Serum extracellular vesicle proteins in prevalent tuberculosis versus non-progressing controls in South African adults

Serum from HIV-negative adults diagnosed with TB within 30 days of enrolment in a risk study is compared with enrolment serum from participants who did not develop TB within 15 months. Vesicles were isolated by polymer precipitation, which also co-isolates abundant serum proteins, and were analysed by label-free data-independent acquisition.

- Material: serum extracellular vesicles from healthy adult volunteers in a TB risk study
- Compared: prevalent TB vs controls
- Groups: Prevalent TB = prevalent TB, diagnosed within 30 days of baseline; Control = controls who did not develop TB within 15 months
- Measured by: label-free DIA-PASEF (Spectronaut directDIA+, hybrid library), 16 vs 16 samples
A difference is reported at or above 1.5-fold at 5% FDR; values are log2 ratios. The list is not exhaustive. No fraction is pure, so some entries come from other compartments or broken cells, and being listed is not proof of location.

Of 379 proteins compared, 9 were higher and 8 lower in “Prevalent TB” than in “Control”.

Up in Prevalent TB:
gene,name,log2 fold change,consistent replicates
CRP,C-reactive protein,+2.4,13/16
PZP,Pregnancy zone protein,+1.1,15/16
IGLV6-57,Immunoglobulin lambda variable 6-57,+1.0,14/16
IGLV2-33,Probable non-functional immunoglobulin lambda variable 2-33,+1.0,13/16
FCGR3B,Low affinity immunoglobulin gamma Fc region receptor III-B,+0.8,11/15
IGKV1-16,Immunoglobulin kappa variable 1-16,+0.8,14/16
FGB,Fibrinogen beta chain,+0.8,16/16
LBP,Lipopolysaccharide-binding protein,+0.8,14/16
CFHR3,Complement factor H-related protein 3,+0.6,13/16

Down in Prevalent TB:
gene,description,log2 fold change,consistent replicates
GP1BA,Platelet glycoprotein Ib alpha chain,-0.8,13/16
GPLD1,Phosphatidylinositol-glycan-specific phospholipase D,-0.8,13/16
PTPRJ,Receptor-type tyrosine-protein phosphatase eta,-0.7,12/14
AFM,Afamin,-0.7,13/16
RBP4,Retinol-binding protein 4,-0.6,12/16
LUM,Lumican,-0.6,15/16
APOD,Apolipoprotein D,-0.6,15/16
ATRN,Attractin,-0.6,14/16

C-reactive protein shows the largest rise, alongside lipopolysaccharide-binding protein, fibrinogen beta and the neutrophil receptor FCGR3B, which together point to systemic inflammation. Afamin, retinol-binding protein 4 and platelet glycoprotein Ib alpha are lower. Pregnancy zone protein levels depend on sex and pregnancy, so its increase may partly reflect group composition.